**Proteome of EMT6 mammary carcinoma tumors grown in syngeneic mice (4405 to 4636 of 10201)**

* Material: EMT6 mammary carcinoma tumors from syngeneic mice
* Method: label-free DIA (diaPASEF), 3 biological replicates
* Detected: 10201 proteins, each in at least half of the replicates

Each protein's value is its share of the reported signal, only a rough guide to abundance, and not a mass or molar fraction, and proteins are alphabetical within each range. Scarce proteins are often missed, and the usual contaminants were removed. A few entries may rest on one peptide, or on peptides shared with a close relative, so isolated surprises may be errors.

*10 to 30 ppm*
ATP-dependent translocase ABCB1 (Abcb1b); Activin receptor type-1 (Acvr1); Acireductone dioxygenase (Adi1); ADP-ribosylhydrolase ARH3 (Adprs); Apolipoprotein C-IV (Apoc4); DCC-interacting protein 13-beta (Appl2); ADP-ribosylation factor GTPase-activating protein 3 (Arfgap3); Brefeldin A-inhibited guanine nucleotide-exchange protein 1 (Arfgef1); Rho GTPase-activating protein 25 (Arhgap25); Armadillo repeat-containing protein 6 (Armc6); Tether containing UBX domain for GLUT4 (Aspscr1); Cysteine protease ATG4B (Atg4b); Autophagy protein 5 (Atg5); Phospholipid-transporting ATPase IF (Atp11b); V-type proton ATPase 16 kDa proteolipid subunit c (Atp6v0c).
Phospholipid-transporting ATPase IA (Atp8a1); Aurora kinase B (Aurkb); N-acetyllactosaminide beta-1,3-N-acetylglucosaminyltransferase 3 (B3gnt3); BRCA2 and CDKN1A-interacting protein (Bccip); B-cell lymphoma/leukemia 10 (Bcl10); B-cell CLL/lymphoma 7 protein family member C (Bcl7c); Beclin-1 (Becn1); Serine/threonine-protein kinase B-raf (Braf); Mitotic checkpoint serine/threonine-protein kinase BUB1 beta (Bub1b); Calcium/calmodulin-dependent protein kinase type II subunit alpha (Camk2a); Carnosine N-methyltransferase (Carnmt1); Cyclin-dependent kinase 14 (Cdk14); CGG triplet repeat-binding protein 1 (Cggbp1); Chromatin assembly factor 1 subunit B (Chaf1b); Cold-inducible RNA-binding protein (Cirbp).
Creatine kinase S-type, mitochondrial (Ckmt2); Cyclin-dependent kinases regulatory subunit 2 (Cks2); CLIP-associating protein 1 (Clasp1); CLIP-associating protein 2 (Clasp2); Claudin domain-containing protein 1 (Cldnd1); CCR4-NOT transcription complex subunit 2 (Cnot2); Conserved oligomeric Golgi complex subunit 8 (Cog8); Collagen alpha-1(XI) chain (Col11a1); Collagen alpha-1(VIII) chain (Col8a1); COMM domain-containing protein 1 (Commd1); Carbamoyl-phosphate synthase [ammonia], mitochondrial (Cps1); Pro-cathepsin H (Ctsh); ATP-dependent DNA helicase DDX31 (Ddx31); Sphingolipid delta(4)-desaturase DES1 (Degs1); Diacylglycerol kinase alpha (Dgka).
Dolichyldiphosphatase 1 (Dolpp1); 2-(3-amino-3-carboxypropyl)histidine synthase subunit 2 (Dph2); Diphthine methyl ester synthase (Dph5); Dystonin (Dst); D-aminoacyl-tRNA deacylase 1 (Dtd1); Segment polarity protein dishevelled homolog DVL-2 (Dvl2); Dymeclin (Dym); Endothelin-converting enzyme 1 (Ece1); Evolutionarily conserved signaling intermediate in Toll pathway, mitochondrial (Ecsit); Histone-lysine N-methyltransferase EHMT2 (Ehmt2); Etoposide-induced protein 2.4 (Ei24); Eukaryotic translation initiation factor 4E type 2 (Eif4e2); Gamma-enolase (Eno2); Bis(5'-adenosyl)-triphosphatase enpp4 (Enpp4); Epsin-2 (Epn2).
DNA excision repair protein ERCC-6-like (Ercc6l); Exocyst complex component 5 (Exoc5); Fatty acid desaturase 3 (Fads3); Protein FAM234B (Fam234b); F-box only protein 4 (Fbxo4); F-box only protein 6 (Fbxo6); UAP56-interacting factor (Fyttd1); Polypeptide N-acetylgalactosaminyltransferase 3 (Galnt3); Golgi to ER traffic protein 4 homolog (Get4); Golgin subfamily A member 3 (Golga3); Golgi SNAP receptor complex member 1 (Gosr1); GRIP1-associated protein 1 (Gripap1); General transcription factor 3C polypeptide 2 (Gtf3c2); Granzyme E (Gzme); H-2 class I histocompatibility antigen, D-37 alpha chain (H2-T23).
Host cell factor 2 (Hcfc2); Histone deacetylase 3 (Hdac3); Protein deacetylase HDAC6 (Hdac6); Probable helicase with zinc finger domain (Helz); Protein-cysteine N-palmitoyltransferase HHAT (Hhat); Protein Hikeshi (Hikeshi); Hydroxysteroid dehydrogenase-like protein 2 (Hsdl2); Interferon-activable protein 203 (Ifi203); Interferon-induced protein 44-like (Ifi44l); Insulin-like growth factor-binding protein 7 (Igfbp7); Immunoglobulin kappa variable 5-48 (Igkv5-48); Immunoglobulin superfamily member 8 (Igsf8); Pro-interleukin-16 (Il16); Integrator complex subunit 2 (Ints2); Integrator complex subunit 3 (Ints3).
Integrator complex subunit 5 (Ints5); Importin-13 (Ipo13); IQ motif and SEC7 domain-containing protein 1 (Iqsec1); Interferon regulatory factor 2-binding protein 1 (Irf2bp1); Isochorismatase domain-containing protein 2A (Isoc2a); E3 ubiquitin-protein ligase Itchy (Itch); Protein ITPRID2 (Itprid2); Influenza virus NS1A-binding protein homolog (Ivns1abp); Kelch-like protein 9 (Klhl9); Kynurenine--oxoglutarate transaminase 3 (Kyat3); Lysosomal-associated transmembrane protein 4A (Laptm4a); La-related protein 4B (Larp4b); Galectin-related protein (Lgalsl); DNA ligase 3 (Lig3); Leukocyte immunoglobulin-like receptor subfamily B member 4A (Lilrb4a).
LIM domain-containing protein 1 (Limd1); Lethal(2) giant larvae protein homolog 1 (Llgl1); Lon protease homolog 2, peroxisomal (Lonp2); Leucine-rich repeat-containing protein 15 (Lrrc15); Leucine zipper protein 1 (Luzp1); Mitogen-activated protein kinase kinase kinase kinase 5 (Map4k5); Microtubule-associated protein RP/EB family member 2 (Mapre2); E3 ubiquitin-protein ligase MARCHF5 (Marchf5); Mitochondrial calcium uniporter regulator 1 (Mcur1); Mediator of DNA damage checkpoint protein 1 (Mdc1); Mediator of RNA polymerase II transcription subunit 14 (Med14); Microfibrillar-associated protein 2 (Mfap2); Mitofusin-2 (Mfn2); Monoglyceride lipase (Mgll); MICAL-like protein 2 (Micall2).
Muskelin (Mkln1); Molybdenum cofactor biosynthesis protein 1 (Mocs1); Large ribosomal subunit protein uL1m (Mrpl1); Large ribosomal subunit protein bL20m (Mrpl20); Large ribosomal subunit protein mL40 (Mrpl40); Large ribosomal subunit protein mL44 (Mrpl44); Small ribosomal subunit protein uS2m (Mrps2); Small ribosomal subunit protein mS31 (Mrps31); DNA mismatch repair protein Msh2 (Msh2); Myotubularin-related protein 9 (Mtmr9); Myelin regulatory factor (Myrf); N-alpha-acetyltransferase 20 (Naa20); Protein NDRG2 (Ndrg2); Complex I intermediate-associated protein 30, mitochondrial (Ndufaf1); Protein arginine methyltransferase NDUFAF7, mitochondrial (Ndufaf7).
Nectin-2 (Nectin2); Protein NEDD1 (Nedd1); Neurofilament medium polypeptide (Nefm); Nuclear transcription factor Y subunit gamma (Nfyc); Polynucleotide 5'-hydroxyl-kinase NOL9 (Nol9); ADP-ribose pyrophosphatase, mitochondrial (Nudt9); Oxysterol-binding protein-related protein 5 (Osbpl5); OTU domain-containing protein 6A (Otud6a); Ig kappa chain V-III region PC 7175 (P01671); Protein mono-ADP-ribosyltransferase PARP10 (Parp10); PRKC apoptosis WT1 regulator protein (Pawr); Pterin-4-alpha-carbinolamine dehydratase (Pcbd1); Pecanex-like protein 4 (Pcnx4); Retinal rod rhodopsin-sensitive cGMP 3',5'-cyclic phosphodiesterase subunit delta (Pde6d); Peroxisomal membrane protein PEX16 (Pex16).
Peroxisomal biogenesis factor 3 (Pex3); GPI inositol-deacylase (Pgap1); N-acetylmuramoyl-L-alanine amidase (Pglyrp2); Phosphatase and actin regulator 1 (Phactr1); GPI ethanolamine phosphate transferase 1 (Pign); Phosphatidylinositol 4,5-bisphosphate 3-kinase catalytic subunit gamma isoform (Pik3cg); Phosphatidylinositol 5-phosphate 4-kinase type-2 alpha (Pip4k2a); 1-phosphatidylinositol 4,5-bisphosphate phosphodiesterase eta-1 (Plch1); Serine/threonine-protein kinase PLK1 (Plk1); DNA polymerase beta (Polb); DNA polymerase epsilon subunit 3 (Pole3); DNA polymerase subunit gamma-1 (Polg); DNA-directed RNA polymerase I subunit RPA43 (Polr1f); DNA-directed RNA polymerases I, II, and III subunit RPABC5 (Polr2l); Protein O-linked-mannose beta-1,2-N-acetylglucosaminyltransferase 1 (Pomgnt1).
Serine/threonine-protein phosphatase 4 regulatory subunit 2 (Ppp4r2); DNA primase small subunit (Prim1); Endothelial protein C receptor (Procr); Receptor-type tyrosine-protein phosphatase eta (Ptprj); Putative peptidyl-tRNA hydrolase PTRHD1 (Ptrhd1); Glutamyl-tRNA(Gln) amidotransferase subunit A, mitochondrial (Qrsl1); R3H domain-containing protein 2 (R3hdm2); Ras-related protein Rab-13 (Rab13); Ras-related protein Rab-6B (Rab6b); Ral GTPase-activating protein subunit beta (Ralgapb); RB1-inducible coiled-coil protein 1 (Rb1cc1); RING-box protein 2 (Rnf7); Regulatory-associated protein of mTOR (Rptor); Lysine-specific demethylase 9 (Rsbn1); Store-operated calcium entry-associated regulatory factor (Saraf).
Sarcosine dehydrogenase, mitochondrial (Sardh); Syndecan-1 (Sdc1); Serpin B8 (Serpinb8); Epsilon-sarcoglycan (Sgce); Sialate O-acetylesterase (Siae); Mitochondrial nicotinamide adenine dinucleotide transporter SLC25A51 (Slc25a51); Proton-coupled zinc antiporter SLC30A5 (Slc30a5); Solute carrier family 35 member F6 (Slc35f6); Sarcolemmal membrane-associated protein (Slmap); Protein-lysine N-trimethyltransferase SMYD5 (Smyd5); Vacuolar-sorting protein SNF8 (Snf8); Beta-1-syntrophin (Sntb1); Mitochondrial inner membrane m-AAA protease component paraplegin (Spg7); SPRY domain-containing protein 4 (Spryd4); Cohesin subunit SA-2 (Stag2).
Serine/threonine-protein kinase 38 (Stk38); Sin3 histone deacetylase corepressor complex component SDS3 (Suds3); SURP and G-patch domain-containing protein 1 (Sugp1); Nesprin-2 (Syne2); TBC1 domain family member 23 (Tbc1d23); Tudor and KH domain-containing protein (Tdrkh); Thrombospondin type-1 domain-containing protein 7A (Thsd7a); Mitochondrial import inner membrane translocase subunit Tim17-A (Timm17a); Mitochondrial import inner membrane translocase subunit Tim21 (Timm21); Toll-like receptor 2 (Tlr2); Transmembrane protein 119 (Tmem119); Membralin (Tmem259); TATA element modulatory factor (Tmf1); Tumor necrosis factor receptor superfamily member 23 (Tnfrsf23); Trafficking protein particle complex subunit 11 (Trappc11).
Trafficking protein particle complex subunit 13 (Trappc13); Trafficking protein particle complex subunit 2 (Trappc2); Trafficking protein particle complex subunit 9 (Trappc9); E3 ubiquitin-protein ligase TRIM21 (Trim21); tRNA (adenine(58)-N(1))-methyltransferase non-catalytic subunit TRM6 (Trmt6); Tetratricopeptide repeat protein 9C (Ttc9c); Tubulin alpha-8 chain (Tuba8); Golgi apparatus membrane protein TVP23 homolog B (Tvp23b); Thioredoxin-like protein 4A (Txnl4a); Ubiquitin-conjugating enzyme E2 Q1 (Ube2q1); E3 ubiquitin-protein ligase UBR1 (Ubr1); Ubiquitin-conjugating enzyme E2 variant 3 (Uevld); rRNA-processing protein UTP23 homolog (Utp23); Vacuolar protein sorting-associated protein 53 homolog (Vps53); V-type immunoglobulin domain-containing suppressor of T-cell activation (Vsir).
pre-mRNA 3' end processing protein WDR33 (Wdr33); tRNA (guanine-N(7)-)-methyltransferase non-catalytic subunit WDR4 (Wdr4); WD repeat-containing protein 70 (Wdr70); Wolframin (Wfs1); Pre-mRNA-splicing regulator WTAP (Wtap); Protein yippee-like 5 (Ypel5); Zinc finger CCCH domain-containing protein 14 (Zc3h14).